# Proteins in laser-microdissected glomeruli from formalin-fixed human control kidney biopsies (rows 1–228 of 1828)

Glomeruli were cut by laser microdissection from formalin-fixed, paraffin-embedded human kidney sections, and their proteins were extracted with heat, digested with trypsin and identified by tandem mass spectrometry. These control samples served as the comparison for a search for target antigens in membranous nephropathy arising in kidney transplants. The study does not describe the control biopsies in detail.

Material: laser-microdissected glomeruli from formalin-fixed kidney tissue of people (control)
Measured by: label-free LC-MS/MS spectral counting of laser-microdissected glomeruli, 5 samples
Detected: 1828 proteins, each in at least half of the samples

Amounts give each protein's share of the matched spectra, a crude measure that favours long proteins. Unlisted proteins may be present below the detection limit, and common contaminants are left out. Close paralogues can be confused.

ACTN4 (Alpha-actinin-4) [O43707]: 17000 ppm; ALB (Albumin) [P02768]: 16000 ppm; ACTB (Actin, cytoplasmic 1) [P60709]: 16000 ppm; HSPG2 (Basement membrane-specific heparan sulfate proteoglycan core protein) [P98160]: 15000 ppm; LAMA5 (Laminin subunit alpha-5) [O15230]: 13000 ppm; TLN1 (Talin-1) [Q9Y490]: 13000 ppm; PLEC (Plectin) [Q15149]: 13000 ppm; AHNAK (Neuroblast differentiation-associated protein AHNAK) [Q09666]: 11000 ppm; COL6A3 (Collagen alpha-3(VI) chain) [P12111]: 11000 ppm; FLNA (Filamin-A) [P21333]: 9900 ppm; LAMB4/LAMB2 (Laminin subunit beta-4) [A4D0S4]: 9600 ppm; HBB (Hemoglobin subunit beta) [P68871]: 8400 ppm; SPTBN1 (Spectrin beta chain, non-erythrocytic 1) [Q01082]: 7400 ppm; AGRN (Agrin) [O00468]: 7200 ppm; FN1 (Fibronectin) [P02751]: 7000 ppm; VCL (Vinculin) [P18206]: 6600 ppm; NES (Nestin) [P48681]: 6000 ppm; DYNC1H1 (Cytoplasmic dynein 1 heavy chain 1) [Q14204]: 5900 ppm.
CLTC (Clathrin heavy chain 1) [Q00610]: 5800 ppm; NID1 (Nidogen-1) [P14543]: 5400 ppm; HBZ/HBA1 (Hemoglobin subunit zeta) [P02008]: 5300 ppm; TUBB2A (Tubulin beta-2A chain) [Q13885]: 5300 ppm; TUBA1B/TUBA4B (Tubulin alpha-1B chain) [P68363]: 4600 ppm; ANXA2P2/ANXA2 (Putative annexin A2-like protein) [A6NMY6]: 4600 ppm; TJP1 (Tight junction protein 1) [Q07157]: 4400 ppm; IQGAP2 (Ras GTPase-activating-like protein IQGAP2) [Q13576]: 4400 ppm; FBN1/FBN2 (Fibrillin-1) [P35555]: 4000 ppm; MME (Neprilysin) [P08473]: 3500 ppm; EHD3 (EH domain-containing protein 3) [Q9NZN3]: 3500 ppm; COL6A1 (Collagen alpha-1(VI) chain) [P12109]: 3300 ppm; MYO1C (Unconventional myosin-Ic) [O00159]: 3200 ppm; MSN (Moesin) [P26038]: 3200 ppm; HSPA1A/HSPA1B (Heat shock 70 kDa protein 1A) [P0DMV8]: 3100 ppm; FLNB (Filamin-B) [O75369]: 2900 ppm; COL4A2 (Collagen alpha-2(IV) chain) [P08572]: 2900 ppm; VCP (Transitional endoplasmic reticulum ATPase) [P55072]: 2900 ppm.
ATP5F1B (ATP synthase F(1) complex subunit beta, mitochondrial) [P06576]: 2900 ppm; PDLIM2 (PDZ and LIM domain protein 2) [Q96JY6]: 2800 ppm; TF (Serotransferrin) [P02787]: 2800 ppm; PKM (Pyruvate kinase PKM) [P14618]: 2700 ppm; DSP (Desmoplakin) [P15924]: 2700 ppm; IQGAP1/IQGAP3 (Ras GTPase-activating-like protein IQGAP1) [P46940]: 2600 ppm; C4A (Complement C4-A) [P0C0L4]: 2600 ppm; PGK1/PGK2 (Phosphoglycerate kinase 1) [P00558]: 2600 ppm; UBA1 (Ubiquitin-like modifier-activating enzyme 1) [P22314]: 2600 ppm; HSP90AA1/HSP90AA2P/HSP90AB4P/… (Heat shock protein HSP 90-alpha) [P07900]: 2600 ppm; ANXA1 (Annexin A1) [P04083]: 2600 ppm; SYNPO (Synaptopodin) [Q8N3V7]: 2500 ppm; FERMT2/FERMT1 (Fermitin family homolog 2) [Q96AC1]: 2500 ppm; TNS2 (Tensin-2) [Q63HR2]: 2500 ppm; HSPA8 (Heat shock cognate 71 kDa protein) [P11142]: 2500 ppm; DPYSL2 (Dihydropyrimidinase-related protein 2) [Q16555]: 2500 ppm; FGA (Fibrinogen alpha chain) [P02671]: 2400 ppm; HSP90B1/HSP90B2P (Endoplasmin) [P14625]: 2400 ppm.
A2M/PZP (Alpha-2-macroglobulin) [P01023]: 2400 ppm; ANXA6 (Annexin A6) [P08133]: 2400 ppm; PPIAL4E/PPIAL4H/PPIAL4C/… (Peptidyl-prolyl cis-trans isomerase A-like 4E) [A0A075B759]: 2400 ppm; PRDX6 (Peroxiredoxin-6) [P30041]: 2400 ppm; COL4A1 (Collagen alpha-1(IV) chain) [P02462]: 2400 ppm; ACTC1/ACTA1 (Actin, alpha cardiac muscle 1) [P68032]: 2300 ppm; ENO1/ENO3 (Alpha-enolase) [P06733]: 2300 ppm; UTRN/DRP2 (Utrophin) [P46939]: 2200 ppm; COL18A1 (Collagen alpha-1(XVIII) chain) [P39060]: 2200 ppm; COL4A4 (Collagen alpha-4(IV) chain) [P53420]: 2100 ppm; ATP5F1A (ATP synthase F(1) complex subunit alpha, mitochondrial) [P25705]: 2100 ppm; PDLIM5 (PDZ and LIM domain protein 5) [Q96HC4]: 2100 ppm; EEF2 (Elongation factor 2) [P13639]: 2100 ppm; H4C1 (Histone H4) [P62805]: 2000 ppm; FGB (Fibrinogen beta chain) [P02675]: 2000 ppm; ILK (Scaffold protein ILK) [Q13418]: 2000 ppm; INF2 (Inverted formin-2) [Q27J81]: 2000 ppm; COL4A3 (Collagen alpha-3(IV) chain) [Q01955]: 2000 ppm.
ITGB1 (Integrin beta-1) [P05556]: 2000 ppm; PLS3/PLS1 (Plastin-3) [P13797]: 2000 ppm; IGHG1 (Immunoglobulin heavy constant gamma 1) [P01857]: 1900 ppm; COL6A2 (Collagen alpha-2(VI) chain) [P12110]: 1900 ppm; TNS1 (Tensin-1) [Q9HBL0]: 1900 ppm; HNRNPK (Heterogeneous nuclear ribonucleoprotein K) [P61978]: 1900 ppm; H2BK1/H2BC12/H2BC12L/… (Histone H2B type 2-K1) [A0A2R8Y619]: 1900 ppm; HSPA5 (Endoplasmic reticulum chaperone BiP) [P11021]: 1900 ppm; YWHAE (14-3-3 protein epsilon) [P62258]: 1900 ppm; HSPB1 (Heat shock protein beta-1) [P04792]: 1900 ppm; PDIA3 (Protein disulfide-isomerase A3) [P30101]: 1800 ppm; CNDP2 (Cytosolic non-specific dipeptidase) [Q96KP4]: 1800 ppm; ANXA5 (Annexin A5) [P08758]: 1800 ppm; MYO1B (Unconventional myosin-Ib) [O43795]: 1800 ppm; ACTN1 (Alpha-actinin-1) [P12814]: 1700 ppm; CAND1 (Cullin-associated NEDD8-dissociated protein 1) [Q86VP6]: 1700 ppm; TPM4/CCDC57 (Tropomyosin alpha-4 chain) [P67936]: 1700 ppm; TINAGL1 (Tubulointerstitial nephritis antigen-like) [Q9GZM7]: 1700 ppm.
GDI2 (Rab GDP dissociation inhibitor beta) [P50395]: 1700 ppm; GANAB (Neutral alpha-glucosidase AB) [Q14697]: 1700 ppm; MVP (Major vault protein) [Q14764]: 1700 ppm; BCAM (Basal cell adhesion molecule) [P50895]: 1700 ppm; CAPN2 (Calpain-2 catalytic subunit) [P17655]: 1700 ppm; EEF1A1/EEF1A2/EEF1A1P5 (Elongation factor 1-alpha 1) [P68104]: 1700 ppm; P4HB (Protein disulfide-isomerase) [P07237]: 1700 ppm; HNRNPA2B1 (Heterogeneous nuclear ribonucleoproteins A2/B1) [P22626]: 1600 ppm; ENPEP (Glutamyl aminopeptidase) [Q07075]: 1600 ppm; TNNC2/CALM1/CALM2/… (Troponin C, skeletal muscle) [P02585]: 1600 ppm; ZNF185 (Zinc finger protein 185) [O15231]: 1600 ppm; MAGI2 (Membrane-associated guanylate kinase, WW and PDZ domain-containing protein 2) [Q86UL8]: 1600 ppm; FGG (Fibrinogen gamma chain) [P02679]: 1600 ppm; LPP (Lipoma-preferred partner) [Q93052]: 1600 ppm; TPI1 (Triosephosphate isomerase) [P60174]: 1600 ppm; HSPD1 (60 kDa heat shock protein, mitochondrial) [P10809]: 1600 ppm; NHERF2 (Na(+)/H(+) exchange regulatory cofactor NHE-RF2) [Q15599]: 1500 ppm; TAGLN2 (Transgelin-2) [P37802]: 1500 ppm.
ATP1A1/ATP1A3/ATP4A/… (Sodium/potassium-transporting ATPase subunit alpha-1) [P05023]: 1500 ppm; PDCD6IP (Programmed cell death 6-interacting protein) [Q8WUM4]: 1500 ppm; YWHAZ (14-3-3 protein zeta/delta) [P63104]: 1500 ppm; HADHA (Trifunctional enzyme subunit alpha, mitochondrial) [P40939]: 1500 ppm; MYL6 (Myosin light polypeptide 6) [P60660]: 1500 ppm; NPHS1 (Nephrin) [O60500]: 1500 ppm; XRCC6 (X-ray repair cross-complementing protein 6) [P12956]: 1500 ppm; MYL12B/MYL12A (Myosin regulatory light chain 12B) [O14950]: 1500 ppm; MAP4 (Microtubule-associated protein 4) [P27816]: 1400 ppm; ACTR3/ACTR3C/ACTR3B (Actin-related protein 3) [P61158]: 1400 ppm; TNS3 (Tensin-3) [Q68CZ2]: 1400 ppm; HNRNPM (Heterogeneous nuclear ribonucleoprotein M) [P52272]: 1400 ppm; PEBP1 (Phosphatidylethanolamine-binding protein 1) [P30086]: 1400 ppm; MYO1G/MYO1D (Unconventional myosin-Ig) [B0I1T2]: 1400 ppm; LMNB2 (Lamin-B2) [Q03252]: 1400 ppm; TUBB4B (Tubulin beta-4B chain) [P68371]: 1400 ppm; UBB/UBC/RPS27A/… (Polyubiquitin-B) [P0CG47]: 1400 ppm; EZR (Ezrin) [P15311]: 1400 ppm.
NPNT (Nephronectin) [Q6UXI9]: 1400 ppm; GLUD1/GLUD2 (Glutamate dehydrogenase 1, mitochondrial) [P00367]: 1400 ppm; RNH1 (Ribonuclease inhibitor) [P13489]: 1400 ppm; CAPNS1/CAPNS2 (Calpain small subunit 1) [P04632]: 1300 ppm; CALR (Calreticulin) [P27797]: 1300 ppm; TKT (Transketolase) [P29401]: 1300 ppm; CAP2/CAP1 (Adenylyl cyclase-associated protein 2) [P40123]: 1300 ppm; ARPC2 (Actin-related protein 2/3 complex subunit 2) [O15144]: 1300 ppm; IGHA1 (Immunoglobulin heavy constant alpha 1) [P01876]: 1300 ppm; CTTN (Src substrate cortactin) [Q14247]: 1300 ppm; ALDOA (Fructose-bisphosphate aldolase A) [P04075]: 1300 ppm; ITGAV (Integrin alpha-V) [P06756]: 1300 ppm; HSP90AB1/HSP90AB3P (Heat shock protein HSP 90-beta) [P08238]: 1300 ppm; ALDH1A1/ALDH1A3 (Aldehyde dehydrogenase 1A1) [P00352]: 1300 ppm; WDR1 (WD repeat-containing protein 1) [O75083]: 1300 ppm; PTBP3/PTBP1 (Polypyrimidine tract-binding protein 3) [O95758]: 1300 ppm; ASS1 (Argininosuccinate synthase) [P00966]: 1300 ppm; CTSD (Cathepsin D) [P07339]: 1300 ppm.
GSTP1 (Glutathione S-transferase P) [P09211]: 1300 ppm; HNRNPU (Heterogeneous nuclear ribonucleoprotein U) [Q00839]: 1300 ppm; PFN1 (Profilin-1) [P07737]: 1300 ppm; PPP2R1A/PPP2R1B (Serine/threonine-protein phosphatase 2A 65 kDa regulatory subunit A alpha isoform) [P30153]: 1200 ppm; PGAM2/PGAM1 (Phosphoglycerate mutase 2) [P15259]: 1200 ppm; GPI/SIX5 (Glucose-6-phosphate isomerase) [P06744]: 1200 ppm; DYSF (Dysferlin) [O75923]: 1200 ppm; PARK7 (Parkinson disease protein 7) [Q99497]: 1200 ppm; ACO2 (Aconitate hydratase, mitochondrial) [Q99798]: 1200 ppm; AP2A1 (AP-2 complex subunit alpha-1) [O95782]: 1200 ppm; ALDOB (Fructose-bisphosphate aldolase B) [P05062]: 1200 ppm; NPHS2 (Podocin) [Q9NP85]: 1200 ppm; FSCN1 (Fascin) [Q16658]: 1200 ppm; SEPTIN7/SEPTIN14 (Septin-7) [Q16181]: 1200 ppm; FBLN1 (Fibulin-1) [P23142]: 1200 ppm; VTN (Vitronectin) [P04004]: 1200 ppm; CLIC6/CLIC5 (Chloride intracellular channel protein 6) [Q96NY7]: 1200 ppm; LDHA/LDHC/LDHAL6A (L-lactate dehydrogenase A chain) [P00338]: 1200 ppm.
DHX9 (ATP-dependent RNA helicase A) [Q08211]: 1200 ppm; RSU1 (Ras suppressor protein 1) [Q15404]: 1100 ppm; CFH (Complement factor H) [P08603]: 1100 ppm; CKB (Creatine kinase B-type) [P12277]: 1100 ppm; TAGLN (Transgelin) [Q01995]: 1100 ppm; MYO1E (Unconventional myosin-Ie) [Q12965]: 1100 ppm; JUP (Junction plakoglobin) [P14923]: 1100 ppm; LDHB (L-lactate dehydrogenase B chain) [P07195]: 1100 ppm; APOA4 (Apolipoprotein A-IV) [P06727]: 1100 ppm; CSRP1 (Cysteine and glycine-rich protein 1) [P21291]: 1100 ppm; PRDX2 (Peroxiredoxin-2) [P32119]: 1100 ppm; CKAP4 (Cytoskeleton-associated protein 4) [Q07065]: 1100 ppm; TPPP3 (Tubulin polymerization-promoting protein family member 3) [Q9BW30]: 1100 ppm; ALDH2 (Aldehyde dehydrogenase, mitochondrial) [P05091]: 1100 ppm; SFPQ (Splicing factor, proline- and glutamine-rich) [P23246]: 1100 ppm; ITGA3 (Integrin alpha-3) [P26006]: 1100 ppm; CAPZB (F-actin-capping protein subunit beta) [P47756]: 1100 ppm; DPYSL3 (Dihydropyrimidinase-related protein 3) [Q14195]: 1100 ppm.
HNRNPA1L3/HNRNPA1/HNRNPA1L2 (Heterogeneous nuclear ribonucleoprotein A1-like 3) [A0A2R8Y4L2]: 1100 ppm; RDX/SPECC1L (Radixin) [P35241]: 1100 ppm; CLU (Clusterin) [P10909]: 1100 ppm; HSPA12A (Heat shock 70 kDa protein 12A) [O43301]: 1100 ppm; CYFIP1 (Cytoplasmic FMR1-interacting protein 1) [Q7L576]: 1100 ppm; TCP1 (T-complex protein 1 subunit alpha) [P17987]: 1100 ppm; AP2B1 (AP-2 complex subunit beta) [P63010]: 1100 ppm; PRDX1 (Peroxiredoxin-1) [Q06830]: 1100 ppm; SEPTIN2 (Septin-2) [Q15019]: 1100 ppm; CR1/CR1L (Complement receptor type 1) [P17927]: 1100 ppm; DDX17 (Probable ATP-dependent RNA helicase DDX17) [Q92841]: 1100 ppm; MDH2 (Malate dehydrogenase, mitochondrial) [P40926]: 1100 ppm; PRKDC (DNA-dependent protein kinase catalytic subunit) [P78527]: 1100 ppm; CFL1 (Cofilin-1) [P23528]: 1100 ppm; GATM (Glycine amidinotransferase, mitochondrial) [P50440]: 1100 ppm; PARVB/PARVA (Beta-parvin) [Q9HBI1]: 1100 ppm; CCT3 (T-complex protein 1 subunit gamma) [P49368]: 1100 ppm; APOA1 (Apolipoprotein A-I) [P02647]: 1100 ppm.
ACY1 (Aminoacylase-1) [Q03154]: 1000 ppm; CCT2 (T-complex protein 1 subunit beta) [P78371]: 1000 ppm; NEBL/NEB (Nebulette) [O76041]: 1000 ppm; SELENBP1 (Methanethiol oxidase) [Q13228]: 1000 ppm; LGALS1 (Galectin-1) [P09382]: 1000 ppm; HNRNPA3 (Heterogeneous nuclear ribonucleoprotein A3) [P51991]: 1000 ppm; DCTN1 (Dynactin subunit 1) [Q14203]: 1000 ppm; LMO7 (LIM domain only protein 7) [Q8WWI1]: 1000 ppm; AKR1A1 (Aldo-keto reductase family 1 member A1) [P14550]: 990 ppm; ACTR2 (Actin-related protein 2) [P61160]: 990 ppm; XRCC5 (X-ray repair cross-complementing protein 5) [P13010]: 990 ppm; TGFBI (Transforming growth factor-beta-induced protein ig-h3) [Q15582]: 990 ppm; PLCG2/PIK3R1 (1-phosphatidylinositol 4,5-bisphosphate phosphodiesterase gamma-2) [P16885]: 980 ppm, found in 4 of 5; ESYT1 (Extended synaptotagmin-1) [Q9BSJ8]: 970 ppm; SERPINI2/SERPINB1 (Serpin I2) [O75830]: 970 ppm; RHOA (Transforming protein RhoA) [P61586]: 970 ppm; RPN1 (Dolichyl-diphosphooligosaccharide--protein glycosyltransferase subunit 1) [P04843]: 970 ppm; RRAS (Ras-related protein R-Ras) [P10301]: 950 ppm.
HSPA9 (Stress-70 protein, mitochondrial) [P38646]: 950 ppm; MACROH2A1 (Core histone macro-H2A.1) [O75367]: 950 ppm; RAP1BL/RAB3D/RAP1B (Ras-related protein Rap-1b-like protein) [A6NIZ1]: 950 ppm; KTN1 (Kinectin) [Q86UP2]: 950 ppm; ARHGAP1 (Rho GTPase-activating protein 1) [Q07960]: 950 ppm; IGHM (Immunoglobulin heavy constant mu) [P01871]: 950 ppm; ZYX (Zyxin) [Q15942]: 940 ppm; CRB2 (Protein crumbs homolog 2) [Q5IJ48]: 940 ppm; PARD3/PARD3B (Partitioning defective 3 homolog) [Q8TEW0]: 930 ppm; CAT (Catalase) [P04040]: 930 ppm; KIRREL1 (Kin of IRRE-like protein 1) [Q96J84]: 930 ppm; ILF3 (Interleukin enhancer-binding factor 3) [Q12906]: 930 ppm.

Glomerular basement membrane components rank near the top, among them perlecan (HSPG2), laminin alpha-5, agrin, nidogen-1 and type IV collagen, together with the podocyte proteins alpha-actinin-4, synaptopodin and neprilysin. Albumin and haemoglobin are also prominent, which is expected because glomerular capillaries hold blood and plasma.